== Proteins captured by alkyne probe ABP865 from human HEK293 cell lysate ==

ABP865 is an alkyne-tagged electrophile from a series designed to compare α-halothioacetamide warheads with ordinary haloacetamides for covalent labelling of cysteines. Human HEK293 lysate was incubated with the probe, and modified proteins were clicked to biotin azide and captured on streptavidin. The comparison is against DMSO-treated lysate handled identically.

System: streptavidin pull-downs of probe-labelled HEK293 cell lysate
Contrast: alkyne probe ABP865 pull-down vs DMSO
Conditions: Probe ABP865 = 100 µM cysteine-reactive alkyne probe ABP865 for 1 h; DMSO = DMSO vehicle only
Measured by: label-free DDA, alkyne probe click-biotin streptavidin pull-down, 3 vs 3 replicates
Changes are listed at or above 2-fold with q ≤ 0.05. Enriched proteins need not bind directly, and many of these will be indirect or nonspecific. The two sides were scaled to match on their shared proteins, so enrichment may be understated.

Of 664 proteins compared, 126 were enriched.

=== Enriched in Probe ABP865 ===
Aconitate hydratase, mitochondrial (ACO2) [Q99798]  67-fold, 3/3 agree
Eukaryotic translation initiation factor 3 subunit H (EIF3H) [O15372]  25-fold, 3/3 agree
Ubiquitin carboxyl-terminal hydrolase 7 (USP7) [Q93009]  13-fold, 3/3 agree
Ribonucleoside-diphosphate reductase large subunit (RRM1) [P23921]  8.3-fold, 2/2 agree
Far upstream element-binding protein 1 (FUBP1) [Q96AE4]  6.4-fold, 3/3 agree
Eukaryotic translation initiation factor 5B (EIF5B) [O60841]  6.1-fold, 3/3 agree
Transitional endoplasmic reticulum ATPase (VCP) [P55072]  5.9-fold, 3/3 agree
Peroxiredoxin-2 (PRDX2) [P32119]  5.8-fold, 3/3 agree
Peroxiredoxin-1 (PRDX1) [Q06830]  5.7-fold, 3/3 agree
Protein transport protein Sec31A (SEC31A) [O94979]  5.6-fold, 3/3 agree
Tryptophan--tRNA ligase, cytoplasmic (WARS1) [P23381]  4.6-fold, 3/3 agree
Alpha-actinin-1 (ACTN1) [P12814]  4.4-fold, 3/3 agree
14-3-3 protein theta (YWHAQ) [P27348]  3.8-fold, 3/3 agree
COP9 signalosome complex subunit 3 (COPS3) [Q9UNS2]  3.8-fold, 2/2 agree
Importin subunit beta-1 (KPNB1) [Q14974]  3.8-fold, 3/3 agree
Protein transport protein Sec61 subunit alpha isoform 1 (SEC61A1) [P61619]  3.6-fold, 2/2 agree
Enoyl-CoA delta isomerase 1, mitochondrial (ECI1) [P42126]  3.4-fold, 3/3 agree
Tubulin-specific chaperone A (TBCA) [O75347]  3.3-fold, 3/3 agree
Coatomer subunit gamma-2 (COPG2) [Q9UBF2]  3.3-fold, 3/3 agree
Coatomer subunit beta' (COPB2) [P35606]  3-fold, 3/3 agree
Importin subunit alpha-1 (KPNA2) [P52292]  2.9-fold, 3/3 agree
Phosphoglycerate mutase 1 (PGAM1) [P18669]  2.8-fold, 3/3 agree
26S proteasome non-ATPase regulatory subunit 1 (PSMD1) [Q99460]  2.8-fold, 3/3 agree
T-complex protein 1 subunit eta (CCT7) [Q99832]  2.8-fold, 3/3 agree
WD repeat-containing protein 1 (WDR1) [O75083]  2.8-fold, 2/2 agree
Hsc70-interacting protein (ST13) [P50502]  2.7-fold, 3/3 agree
Heat shock protein HSP 90-beta (HSP90AB1) [P08238]  2.7-fold, 3/3 agree
26S proteasome non-ATPase regulatory subunit 11 (PSMD11) [O00231]  2.6-fold, 3/3 agree
26S proteasome non-ATPase regulatory subunit 3 (PSMD3) [O43242]  2.6-fold, 3/3 agree
Aflatoxin B1 aldehyde reductase member 2 (AKR7A2) [O43488]  2.5-fold, 3/3 agree
RNA-binding protein 8A (RBM8A) [Q9Y5S9]  2.5-fold, 3/3 agree
Elongation factor 1-beta (EEF1B2) [P24534]  2.5-fold, 3/3 agree
Acidic leucine-rich nuclear phosphoprotein 32 family member A (ANP32A) [P39687]  2.5-fold, 3/3 agree
Signal recognition particle subunit SRP68 (SRP68) [Q9UHB9]  2.5-fold, 3/3 agree
E3 SUMO-protein ligase RanBP2 (RANBP2) [P49792]  2.4-fold, 3/3 agree
Protein mago nashi homolog (MAGOH) [P61326]  2.4-fold, 3/3 agree
Apoptosis inhibitor 5 (API5) [Q9BZZ5]  2.4-fold, 3/3 agree
Lamin-B1 (LMNB1) [P20700]  2.4-fold, 3/3 agree
Metastasis-associated protein MTA2 (MTA2) [O94776]  2.3-fold, 3/3 agree
Succinate dehydrogenase [ubiquinone] flavoprotein subunit, mitochondrial (SDHA) [P31040]  2.3-fold, 2/2 agree
Phenylalanine--tRNA ligase beta subunit (FARSB) [Q9NSD9]  2.3-fold, 3/3 agree
Splicing factor 3B subunit 3 (SF3B3) [Q15393]  2.2-fold, 3/3 agree
High mobility group protein B2 (HMGB2) [P26583]  2.2-fold, 3/3 agree
Serrate RNA effector molecule homolog (SRRT) [Q9BXP5]  2.2-fold, 3/3 agree
Condensin complex subunit 3 (NCAPG) [Q9BPX3]  2.2-fold, 3/3 agree
Eukaryotic translation initiation factor 3 subunit L (EIF3L) [Q9Y262]  2.2-fold, 3/3 agree
Spectrin alpha chain, non-erythrocytic 1 (SPTAN1) [Q13813]  2.2-fold, 3/3 agree
Importin-7 (IPO7) [O95373]  2.2-fold, 3/3 agree
Protein arginine N-methyltransferase 5 (PRMT5) [O14744]  2.2-fold, 3/3 agree
26S proteasome non-ATPase regulatory subunit 12 (PSMD12) [O00232]  2.2-fold, 3/3 agree
Puromycin-sensitive aminopeptidase (NPEPPS) [P55786]  2.1-fold, 3/3 agree
Tubulin beta-4A chain (TUBB4A) [P04350]  2.1-fold, 3/3 agree
Phenylalanine--tRNA ligase alpha subunit (FARSA) [Q9Y285]  2.1-fold, 3/3 agree
ATP-dependent RNA helicase A (DHX9) [Q08211]  2.1-fold, 3/3 agree
Probable ATP-dependent RNA helicase DDX5 (DDX5) [P17844]  2.1-fold, 3/3 agree
X-ray repair cross-complementing protein 5 (XRCC5) [P13010]  2-fold, 3/3 agree
T-complex protein 1 subunit theta (CCT8) [P50990]  2-fold, 3/3 agree

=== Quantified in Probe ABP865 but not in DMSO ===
Small ubiquitin-related modifier 2 (SUMO2) [P61956]  3/3 replicates
Protein S100-A11 (S100A11) [P31949]  3/3 replicates
NAD(P)H-hydrate epimerase (NAXE) [Q8NCW5]  3/3 replicates
Delta(3,5)-Delta(2,4)-dienoyl-CoA isomerase, mitochondrial (ECH1) [Q13011]  3/3 replicates
Eukaryotic translation initiation factor 4H (EIF4H) [Q15056]  3/3 replicates
Large ribosomal subunit protein eL22 (RPL22) [P35268]  3/3 replicates
Nucleoside diphosphate kinase B (NME2) [P22392]  3/3 replicates
Large ribosomal subunit protein eL29 (RPL29) [P47914]  3/3 replicates
Surfeit locus protein 4 (SURF4) [O15260]  3/3 replicates
26S proteasome non-ATPase regulatory subunit 13 (PSMD13) [Q9UNM6]  3/3 replicates
Dihydrolipoyl dehydrogenase, mitochondrial (DLD) [P09622]  3/3 replicates
Solute carrier family 25 member 3 (SLC25A3) [Q00325]  3/3 replicates
Histone H2B type 1-K (H2BC12) [O60814]  3/3 replicates
Tubulin beta-2B chain (TUBB2B) [Q9BVA1]  3/3 replicates
Coatomer subunit epsilon (COPE) [O14579]  3/3 replicates
Ubiquilin-4 (UBQLN4) [Q9NRR5]  3/3 replicates
Large ribosomal subunit protein eL21 (RPL21) [P46778]  3/3 replicates
26S proteasome regulatory subunit 10B (PSMC6) [P62333]  3/3 replicates
Very-long-chain (3R)-3-hydroxyacyl-CoA dehydratase 3 (HACD3) [Q9P035]  3/3 replicates
Large ribosomal subunit protein eL42 (RPL36A) [P83881]  3/3 replicates
Small ribosomal subunit protein uS2 (RPSA) [P08865]  3/3 replicates
Prohibitin 1 (PHB1) [P35232]  3/3 replicates
Monocarboxylate transporter 1 (SLC16A1) [P53985]  3/3 replicates
AP-2 complex subunit beta (AP2B1) [P63010]  3/3 replicates
Methylosome protein WDR77 (WDR77) [Q9BQA1]  3/3 replicates
Transcription elongation factor SPT6 (SUPT6H) [Q7KZ85]  3/3 replicates
RNA-binding protein FUS (FUS) [P35637]  3/3 replicates
Acylamino-acid-releasing enzyme (APEH) [P13798]  3/3 replicates
Adenylate kinase 2, mitochondrial (AK2) [P54819]  3/3 replicates
26S proteasome non-ATPase regulatory subunit 8 (PSMD8) [P48556]  3/3 replicates
Glutathione peroxidase 1 (GPX1) [P07203]  3/3 replicates
Structural maintenance of chromosomes protein 3 (SMC3) [Q9UQE7]  3/3 replicates
Microtubule-associated protein RP/EB family member 1 (MAPRE1) [Q15691]  3/3 replicates
Glutathione S-transferase Mu 3 (GSTM3) [P21266]  3/3 replicates
DNA-directed RNA polymerase II subunit RPB2 (POLR2B) [P30876]  3/3 replicates
Phosphopentomutase (PGM2) [Q96G03]  3/3 replicates
Splicing factor U2AF 65 kDa subunit (U2AF2) [P26368]  3/3 replicates
Extended synaptotagmin-1 (ESYT1) [Q9BSJ8]  3/3 replicates
14-3-3 protein beta/alpha (YWHAB) [P31946]  3/3 replicates
Obg-like ATPase 1 (OLA1) [Q9NTK5]  3/3 replicates
Nuclear mitotic apparatus protein 1 (NUMA1) [Q14980]  3/3 replicates
Eukaryotic translation initiation factor 3 subunit F (EIF3F) [O00303]  3/3 replicates
Ras-related protein Rab-1A (RAB1A) [P62820]  3/3 replicates
Alcohol dehydrogenase class-3 (ADH5) [P11766]  3/3 replicates
Putative glutamine amidotransferase-like class 1 domain-containing protein 3B, mitochondrial (GATD3B) [A0A0B4J2D5]  3/3 replicates
Transportin-1 (TNPO1) [Q92973]  3/3 replicates
Serine/threonine-protein phosphatase 2A catalytic subunit beta isoform (PPP2CB) [P62714]  3/3 replicates
3-mercaptopyruvate sulfurtransferase (MPST) [P25325]  3/3 replicates
Isochorismatase domain-containing protein 1 (ISOC1) [Q96CN7]  3/3 replicates
NHL repeat-containing protein 2 (NHLRC2) [Q8NBF2]  3/3 replicates
Vacuolar protein sorting-associated protein 29 (VPS29) [Q9UBQ0]  3/3 replicates
ADP-ribosylation factor 3 (ARF3) [P61204]  3/3 replicates
SURP and G-patch domain-containing protein 2 (SUGP2) [Q8IX01]  3/3 replicates
(E3-independent) E2 ubiquitin-conjugating enzyme (UBE2O) [Q9C0C9]  3/3 replicates
Phospholipid hydroperoxide glutathione peroxidase GPX4 (GPX4) [P36969]  3/3 replicates
Ubiquitin-conjugating enzyme E2 D2 (UBE2D2) [P62837]  3/3 replicates
14-3-3 protein eta (YWHAH) [Q04917]  3/3 replicates
Glia maturation factor beta (GMFB) [P60983]  3/3 replicates
Septin-7 (SEPTIN7) [Q16181]  3/3 replicates
Eukaryotic translation initiation factor 3 subunit E (EIF3E) [P60228]  3/3 replicates
Splicing factor 1 (SF1) [Q15637]  3/3 replicates
Palmitoyl-protein thioesterase ABHD10, mitochondrial (ABHD10) [Q9NUJ1]  3/3 replicates
Rab GDP dissociation inhibitor beta (GDI2) [P50395]  3/3 replicates
Aspartyl aminopeptidase (DNPEP) [Q9ULA0]  3/3 replicates
S-methyl-5'-thioadenosine phosphorylase (MTAP) [Q13126]  3/3 replicates
Nuclear cap-binding protein subunit 1 (NCBP1) [Q09161]  3/3 replicates
Proteasome subunit beta type-4 (PSMB4) [P28070]  3/3 replicates
Serine/threonine-protein phosphatase PP1-beta catalytic subunit (PPP1CB) [P62140]  3/3 replicates
Small ribosomal subunit protein uS9 (RPS16) [P62249]  3/3 replicates

Mitochondrial aconitase (ACO2) is by far the most enriched protein. Its iron-sulfur cluster is held by cysteines, and it is often seen as a target of electrophilic probes. Peroxiredoxins 1 and 2, which rely on a peroxidatic cysteine, also rank high, as do several coatomer and protein-import factors.